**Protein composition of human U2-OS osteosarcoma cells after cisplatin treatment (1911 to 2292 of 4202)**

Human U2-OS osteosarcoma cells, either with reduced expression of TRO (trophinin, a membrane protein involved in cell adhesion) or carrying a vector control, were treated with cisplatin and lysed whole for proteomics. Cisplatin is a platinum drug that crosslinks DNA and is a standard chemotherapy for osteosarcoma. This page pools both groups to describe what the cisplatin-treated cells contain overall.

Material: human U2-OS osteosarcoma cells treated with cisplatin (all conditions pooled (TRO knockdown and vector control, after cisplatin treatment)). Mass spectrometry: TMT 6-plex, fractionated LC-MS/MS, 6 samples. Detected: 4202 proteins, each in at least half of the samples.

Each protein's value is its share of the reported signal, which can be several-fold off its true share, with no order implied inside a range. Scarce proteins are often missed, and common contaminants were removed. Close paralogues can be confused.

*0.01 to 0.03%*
gene,name
ABI1,Abl interactor 1
ACAA1,"3-ketoacyl-CoA thiolase, peroxisomal"
ACAT2,"Acetyl-CoA acetyltransferase, cytosolic"
ACBD3,Golgi resident protein GCP60
ACOT7,Cytosolic acyl coenzyme A thioester hydrolase
ACP2,Lysosomal acid phosphatase
ACTN2,Alpha-actinin-2
ACTR10,Actin-related protein 10
AHDC1,Transcription factor Gibbin
AHSA1,Activator of 90 kDa heat shock protein ATPase homolog 1
AKAP13,A-kinase anchor protein 13
AKAP17A,A-kinase anchor protein 17A
ANP32E,Acidic leucine-rich nuclear phosphoprotein 32 family member E
AP2A2,AP-2 complex subunit alpha-2
AQR,RNA helicase aquarius
ARID1B,AT-rich interactive domain-containing protein 1B
ARL8A,ADP-ribosylation factor-like protein 8A
ARMC10,Armadillo repeat-containing protein 10
ARPC5,Actin-related protein 2/3 complex subunit 5
ASAH1,Acid ceramidase
ATAD5,ATPase family AAA domain-containing protein 5
ATP11B,Phospholipid-transporting ATPase IF
ATP13A1,Endoplasmic reticulum transmembrane helix translocase
ATP1B1,Sodium/potassium-transporting ATPase subunit beta-1
ATP2B4,Plasma membrane calcium-transporting ATPase 4
ATP5F1D,"ATP synthase F(1) complex subunit delta, mitochondrial"
ATP5F1EP2,"ATP synthase subunit epsilon-like protein, mitochondrial"
ATP5IF1,"ATPase inhibitor, mitochondrial"
ATP5MJ,"ATP synthase F(0) complex subunit j, mitochondrial"
ATP6AP1,V-type proton ATPase subunit S1
ATP6V1C1,V-type proton ATPase subunit C 1
ATP7A,Copper-transporting ATPase 1
ATPAF1,ATP synthase mitochondrial F1 complex assembly factor 1
BAZ1A,Bromodomain adjacent to zinc finger domain protein 1A
BCAP29,B-cell receptor-associated protein 29
BRD8,Bromodomain-containing protein 8
BRMS1,Breast cancer metastasis-suppressor 1
C1D,Nuclear nucleic acid-binding protein C1D
CACYBP,Calcyclin-binding protein
CAMK2G,Calcium/calmodulin-dependent protein kinase type II subunit gamma
CAPN5,Calpain-5
CARD19,Caspase recruitment domain-containing protein 19
CARS2,"Probable cysteine--tRNA ligase, mitochondrial"
CCDC9B,Coiled-coil domain-containing protein 9B
CDC16,Cell division cycle protein 16 homolog
CDC42BPB,Serine/threonine-protein kinase MRCK beta
CEPT1,Choline/ethanolaminephosphotransferase 1
CETN2,Centrin-2
CFL2,Cofilin-2
CHAF1A,Chromatin assembly factor 1 subunit A
CHAF1B,Chromatin assembly factor 1 subunit B
CHERP,Calcium homeostasis endoplasmic reticulum protein
CHMP4B,Charged multivesicular body protein 4b
CNOT3,CCR4-NOT transcription complex subunit 3
COMMD4,COMM domain-containing protein 4
COPS4,COP9 signalosome complex subunit 4
COQ8B,"Atypical kinase COQ8B, mitochondrial"
COX6C,Cytochrome c oxidase subunit 6C
CPNE8,Copine-8
CPSF4,Cleavage and polyadenylation specificity factor subunit 4
CSK,Tyrosine-protein kinase CSK
CSNK2A1,Casein kinase II subunit alpha
CSNK2A2,Casein kinase II subunit alpha'
CSNK2B,Casein kinase II subunit beta
CSRP2,Cysteine and glycine-rich protein 2
CSTF1,Cleavage stimulation factor subunit 1
CSTF2T,Cleavage stimulation factor subunit 2 tau variant
CTBP1,C-terminal-binding protein 1
CTSB,Cathepsin B
CUL3,Cullin-3
DAD1,Dolichyl-diphosphooligosaccharide--protein glycosyltransferase subunit DAD1
DAG1,Dystroglycan 1
DBI,Acyl-CoA-binding protein
DCTN4,Dynactin subunit 4
DDX42,ATP-dependent RNA helicase DDX42
DDX55,ATP-dependent RNA helicase DDX55
DHRS7B,Dehydrogenase/reductase SDR family member 7B
DHX40,Probable ATP-dependent RNA helicase DHX40
DIAPH1,Protein diaphanous homolog 1
DIS3,Exosome complex exonuclease RRP44
DLG1,Disks large homolog 1
DNAJB6,DnaJ homolog subfamily B member 6
DPAGT1,UDP-N-acetylglucosamine--dolichyl-phosphate N-acetylglucosaminephosphotransferase
DTD1,D-aminoacyl-tRNA deacylase 1
DYNC1I2,Cytoplasmic dynein 1 intermediate chain 2
DYNC1LI1,Cytoplasmic dynein 1 light intermediate chain 1
ECT2,Protein ECT2
EDC3,Enhancer of mRNA-decapping protein 3
EEF1D,Elongation factor 1-delta
EHMT1,Histone-lysine N-methyltransferase EHMT1
EIF3G,Eukaryotic translation initiation factor 3 subunit G
EIF3K,Eukaryotic translation initiation factor 3 subunit K
ELAC2,Zinc phosphodiesterase ELAC protein 2
ELMO2,Engulfment and cell motility protein 2
EMC10,ER membrane protein complex subunit 10
EML4,Echinoderm microtubule-associated protein-like 4
ENSA,Alpha-endosulfine
EPN1,Epsin-1
ERBB2,Receptor tyrosine-protein kinase erbB-2
ERBIN,Erbin
ERI1,3'-5' exoribonuclease 1
ERI3,ERI1 exoribonuclease 3
EXOC4,Exocyst complex component 4
EXOSC5,Exosome complex component RRP46
FADS2,Acyl-CoA 6-desaturase
FAHD2A,"Oxaloacetate tautomerase FAHD2A, mitochondrial"
FAM120A,Constitutive coactivator of PPAR-gamma-like protein 1
FAM20B,Glycosaminoglycan xylosylkinase
FASTKD2,"FAST kinase domain-containing protein 2, mitochondrial"
FBXO22,F-box only protein 22
FECH,"Ferrochelatase, mitochondrial"
FLII,Protein flightless-1 homolog
FMR1,Fragile X messenger ribonucleoprotein 1
FOXK2,Forkhead box protein K2
FOXRED1,FAD-dependent oxidoreductase domain-containing protein 1
FUT8,"Alpha-(1,6)-fucosyltransferase"
FYTTD1,UAP56-interacting factor
GATAD2B,Transcriptional repressor p66-beta
GATD3B,"Putative glutamine amidotransferase-like class 1 domain-containing protein 3B, mitochondrial"
GET3,ATPase GET3
GLYR1,Cytokine-like nuclear factor N-PAC
GM2A,Ganglioside GM2 activator
GMFB,Glia maturation factor beta
GNG5,Guanine nucleotide-binding protein G(I)/G(S)/G(O) subunit gamma-5
GNPAT,Dihydroxyacetone phosphate acyltransferase
GPAT4,Glycerol-3-phosphate acyltransferase 4
GPT2,Alanine aminotransferase 2
GSS,Glutathione synthetase
GSTK1,Glutathione S-transferase kappa 1
GSTZ1,Maleylacetoacetate isomerase
GTPBP10,GTP-binding protein 10
GXYLT1,Glucoside xylosyltransferase 1
H2AC21,Histone H2A type 2-B
HACD2,Very-long-chain (3R)-3-hydroxyacyl-CoA dehydratase 2
HCCS,Holocytochrome c-type synthase
HEXA,Beta-hexosaminidase subunit alpha
HIBADH,"3-hydroxyisobutyrate dehydrogenase, mitochondrial"
HLTF,Helicase-like transcription factor
HSPA14,Heat shock 70 kDa protein 14
HTATSF1,17S U2 SnRNP complex component HTATSF1
IGSF3,Immunoglobulin superfamily member 3
IL18,Interleukin-18
IMP4,U3 small nucleolar ribonucleoprotein protein IMP4
INPPL1,"Phosphatidylinositol 3,4,5-trisphosphate 5-phosphatase 2"
INTS1,Integrator complex subunit 1
IRGQ,Immunity-related GTPase family Q protein
ITPRID2,Protein ITPRID2
IWS1,Protein IWS1 homolog
JUND,Transcription factor JunD
KIF20A,Kinesin-like protein KIF20A
KIFBP,KIF-binding protein
KIFC1,Kinesin-like protein KIFC1
KPNA4,Importin subunit alpha-3
LAMB2,Laminin subunit beta-2
LARP4,La-related protein 4
LEMD2,LEM domain-containing protein 2
LEMD3,Inner nuclear membrane protein Man1
LMO7,LIM domain only protein 7
LRRC47,Leucine-rich repeat-containing protein 47
LRWD1,Leucine-rich repeat and WD repeat-containing protein 1
LSM4,U6 snRNA-associated Sm-like protein LSm4
LSM7,U6 snRNA-associated Sm-like protein LSm7
M6PR,Cation-dependent mannose-6-phosphate receptor
MACROH2A2,Core histone macro-H2A.2
MAN1A1,"Mannosyl-oligosaccharide 1,2-alpha-mannosidase IA"
MAN1A2,"Mannosyl-oligosaccharide 1,2-alpha-mannosidase IB"
MAPK3,Mitogen-activated protein kinase 3
MAT2B,Methionine adenosyltransferase 2 subunit beta
MAVS,Mitochondrial antiviral-signaling protein
MBNL1,Muscleblind-like protein 1
MEAF6,Chromatin modification-related protein MEAF6
MED23,Mediator of RNA polymerase II transcription subunit 23
METAP1,Methionine aminopeptidase 1
MGAT2,"Alpha-1,6-mannosyl-glycoprotein 2-beta-N-acetylglucosaminyltransferase"
MIX23,Protein MIX23
MMS19,MMS19 nucleotide excision repair protein homolog
MORF4L1,Mortality factor 4-like protein 1
MPHOSPH8,M-phase phosphoprotein 8
MRPL17,Large ribosomal subunit protein bL17m
MRPL20,Large ribosomal subunit protein bL20m
MRPL21,Large ribosomal subunit protein bL21m
MRPL30,Large ribosomal subunit protein uL30m
MRPL43,Large ribosomal subunit protein mL43
MRPL46,Large ribosomal subunit protein mL46
MRPL47,Large ribosomal subunit protein uL29m
MRPL50,Large ribosomal subunit protein mL50
MRPL9,Large ribosomal subunit protein bL9m
MRPS30,Large ribosomal subunit protein mL65
MRPS34,Small ribosomal subunit protein mS34
MTAP,S-methyl-5'-thioadenosine phosphorylase
MVD,Diphosphomevalonate decarboxylase
MYCBP,c-Myc-binding protein
MYDGF,Myeloid-derived growth factor
MYO19,Unconventional myosin-XIX
MYO5A,Unconventional myosin-Va
NAA25,"N-alpha-acetyltransferase 25, NatB auxiliary subunit"
NARS1,"Asparagine--tRNA ligase, cytoplasmic"
NCBP1,Nuclear cap-binding protein subunit 1
NCBP3,Nuclear cap-binding protein subunit 3
NDUFAB1,"Acyl carrier protein, mitochondrial"
NDUFAF3,NADH dehydrogenase [ubiquinone] 1 alpha subcomplex assembly factor 3
NDUFB10,NADH dehydrogenase [ubiquinone] 1 beta subcomplex subunit 10
NDUFB3,NADH dehydrogenase [ubiquinone] 1 beta subcomplex subunit 3
NDUFC2,NADH dehydrogenase [ubiquinone] 1 subunit C2
NDUFV2,"NADH dehydrogenase [ubiquinone] flavoprotein 2, mitochondrial"
NEDD4L,E3 ubiquitin-protein ligase NEDD4-like
NF2,Merlin
NGDN,Neuroguidin
NIF3L1,NIF3-like protein 1
NME2P1,Putative nucleoside diphosphate kinase
NME3,Nucleoside diphosphate kinase 3
NOL6,Nucleolar protein 6
NOP16,Nucleolar protein 16
NOP53,Ribosome biogenesis protein NOP53
NRBP1,Nuclear receptor-binding protein
NRDC,Nardilysin
NRF1,Nuclear respiratory factor 1
NRM,Nurim
NSD2,Histone-lysine N-methyltransferase NSD2
NSFL1C,NSFL1 cofactor p47
NSMCE3,Non-structural maintenance of chromosomes element 3 homolog
NUDT9,"ADP-ribose pyrophosphatase, mitochondrial"
NUP35,Nucleoporin NUP35
NUP62,Nuclear pore glycoprotein p62
OGA,Protein O-GlcNAcase
ORC1,Origin recognition complex subunit 1
OSBP,Oxysterol-binding protein 1
P3H3,Prolyl 3-hydroxylase 3
PAM16,Mitochondrial import inner membrane translocase subunit TIM16
PARL,"Presenilin-associated rhomboid-like protein, mitochondrial"
PARN,Poly(A)-specific ribonuclease PARN
PARP2,Poly [ADP-ribose] polymerase 2
PCNP,PEST proteolytic signal-containing nuclear protein
PDE12,"2',5'-phosphodiesterase 12"
PDP1,"[Pyruvate dehydrogenase [acetyl-transferring]]-phosphatase 1, mitochondrial"
PET100,"Protein PET100 homolog, mitochondrial"
PGK2,Phosphoglycerate kinase 2
PHC2,Polyhomeotic-like protein 2
PHF10,PHD finger protein 10
PHF20L1,PHD finger protein 20-like protein 1
PI4K2A,Phosphatidylinositol 4-kinase type 2-alpha
PISD,"Phosphatidylserine decarboxylase proenzyme, mitochondrial"
PKP2,Plakophilin-2
PLD3,5'-3' exonuclease PLD3
PLPBP,Pyridoxal phosphate homeostasis protein
PLRG1,Pleiotropic regulator 1
PLXND1,Plexin-D1
PODXL,Podocalyxin
PPA1,Inorganic pyrophosphatase
PPAT,Amidophosphoribosyltransferase
PPIH,Peptidyl-prolyl cis-trans isomerase H
PPM1D,Protein phosphatase 1D
PPM1G,Protein phosphatase 1G
PPP1R13L,RelA-associated inhibitor
PPP2R5E,Serine/threonine-protein phosphatase 2A 56 kDa regulatory subunit epsilon isoform
PQBP1,Polyglutamine-binding protein 1
PRAF2,PRA1 family protein 2
PRKAG1,5'-AMP-activated protein kinase subunit gamma-1
PRMT5,Protein arginine N-methyltransferase 5
PRPF38A,Pre-mRNA-splicing factor 38A
PSAT1,Phosphoserine aminotransferase
PSD3,PH and SEC7 domain-containing protein 3
PSMA2,Proteasome subunit alpha type-2
PSMB2,Proteasome subunit beta type-2
PSMB5,Proteasome subunit beta type-5
PSMB7,Proteasome subunit beta type-7
PSMD7,26S proteasome non-ATPase regulatory subunit 7
PSME3,Proteasome activator complex subunit 3
PTPN2,Tyrosine-protein phosphatase non-receptor type 2
PUM2,Pumilio homolog 2
PYCR2,Pyrroline-5-carboxylate reductase 2
QSOX2,Sulfhydryl oxidase 2
RAB24,Ras-related protein Rab-24
RAB3B,Ras-related protein Rab-3B
RAB43,Ras-related protein Rab-43
RAE1,mRNA export factor RAE1
RAI14,Ankycorbin
RAP1A,Ras-related protein Rap-1A
RBM3,RNA-binding protein 3
RBM7,RNA-binding protein 7
RBMS1,"RNA-binding motif, single-stranded-interacting protein 1"
RCC1,Regulator of chromosome condensation
RFC3,Replication factor C subunit 3
RFX1,MHC class II regulatory factor RFX1
RHOG,Rho-related GTP-binding protein RhoG
RNF2,E3 ubiquitin-protein ligase RING2
RPA3,Replication protein A 14 kDa subunit
RPF2,Ribosome production factor 2 homolog
RPS27,Small ribosomal subunit protein eS27
RRP15,RRP15-like protein
RRP8,Ribosomal RNA-processing protein 8
RUNX1,Runt-related transcription factor 1
S100A13,Protein S100-A13
SART3,"Spliceosome associated factor 3, U4/U6 recycling protein"
SCD5,Stearoyl-CoA desaturase 5
SCFD2,Sec1 family domain-containing protein 2
SCO1,"Protein SCO1 homolog, mitochondrial"
SDAD1,Protein SDA1 homolog
SDF4,45 kDa calcium-binding protein
SEC11C,Signal peptidase complex catalytic subunit SEC11C
SELENOH,Selenoprotein H
SH3BGRL,Adapter SH3BGRL
SKP1,S-phase kinase-associated protein 1
SLC25A32,Solute carrier family 25 member 32
SLC29A1,Equilibrative nucleoside transporter 1
SLC30A9,"Proton-coupled zinc antiporter SLC30A9, mitochondrial"
SLC39A14,Metal cation symporter ZIP14
SMARCA2,SWI/SNF-related matrix-associated actin-dependent regulator of chromatin subfamily A member 2
SMARCB1,SWI/SNF-related matrix-associated actin-dependent regulator of chromatin subfamily B member 1
SNRNP40,U5 small nuclear ribonucleoprotein 40 kDa protein
SNRPB2,U2 small nuclear ribonucleoprotein B''
SNX2,Sorting nexin-2
SORT1,Sortilin
SPATA20,Spermatogenesis-associated protein 20
SPG7,Mitochondrial inner membrane m-AAA protease component paraplegin
SPIN1,Spindlin-1
SPR,Sepiapterin reductase
SPTLC1,Serine palmitoyltransferase 1
SRCAP,Helicase SRCAP
SRM,Spermidine synthase
SSR4,Translocon-associated protein subunit delta
STAG2,Cohesin subunit SA-2
STAM,Signal transducing adapter molecule 1
STAT1,Signal transducer and activator of transcription 1-alpha/beta
STEAP3,Metalloreductase STEAP3
STX12,Syntaxin-12
SUGT1,Protein SGT1 homolog
SUMF2,Inactive C-alpha-formylglycine-generating enzyme 2
SUPT5H,Transcription elongation factor SPT5
SWAP70,Switch-associated protein 70
SYNGR2,Synaptogyrin-2
SYNJ2BP,Synaptojanin-2-binding protein
TAF10,Transcription initiation factor TFIID subunit 10
TAGLN,Transgelin
TASOR,Protein TASOR
TBL1X,F-box-like/WD repeat-containing protein TBL1X
TCAF1,TRPM8 channel-associated factor 1
TENM2,Teneurin-2
TENT4B,Terminal nucleotidyltransferase 4B
TFIP11,Tuftelin-interacting protein 11
THOC1,THO complex subunit 1
THOC3,THO complex subunit 3
TIMM10,Mitochondrial import inner membrane translocase subunit Tim10
TM9SF1,Transmembrane 9 superfamily member 1
TMA7,Translation machinery-associated protein 7
TMEM11,"Transmembrane protein 11, mitochondrial"
TMSB10,Thymosin beta-10
TMX3,Protein disulfide-isomerase TMX3
TOR1AIP2,Torsin-1A-interacting protein 2
TPBG,Trophoblast glycoprotein
TPD52,Tumor protein D52
TPP2,Tripeptidyl-peptidase 2
TRIP11,Thyroid receptor-interacting protein 11
TRIP13,Pachytene checkpoint protein 2 homolog
TRPM4,Transient receptor potential cation channel subfamily M member 4
TUBA4A,Tubulin alpha-4A chain
TUSC3,Dolichyl-diphosphooligosaccharide--protein glycosyltransferase subunit TUSC3
TXNDC17,Thioredoxin domain-containing protein 17
TXNDC9,Thioredoxin domain-containing protein 9
TXNRD2,"Thioredoxin reductase 2, mitochondrial"
TYMS,Thymidylate synthase
UBE2K,Ubiquitin-conjugating enzyme E2 K
UBE4B,Ubiquitin conjugation factor E4 B
UBQLN1,Ubiquilin-1
UFM1,Ubiquitin-fold modifier 1
UQCRQ,Cytochrome b-c1 complex subunit 8
USP47,Ubiquitin carboxyl-terminal hydrolase 47
UTP25,U3 small nucleolar RNA-associated protein 25 homolog
VAMP8,Vesicle-associated membrane protein 8
VEZF1,Vascular endothelial zinc finger 1
VLDLR,Very low-density lipoprotein receptor
VPS28,Vacuolar protein sorting-associated protein 28 homolog
VPS29,Vacuolar protein sorting-associated protein 29
VTA1,Vacuolar protein sorting-associated protein VTA1 homolog
WDR82,WD repeat-containing protein 82
WLS,Protein wntless homolog
XPR1,Solute carrier family 53 member 1
YAP1,Transcriptional coactivator YAP1
ZC3H7A,Zinc finger CCCH domain-containing protein 7A
ZNF185,Zinc finger protein 185
ZNF281,Zinc finger protein 281
ZRANB2,Zinc finger Ran-binding domain-containing protein 2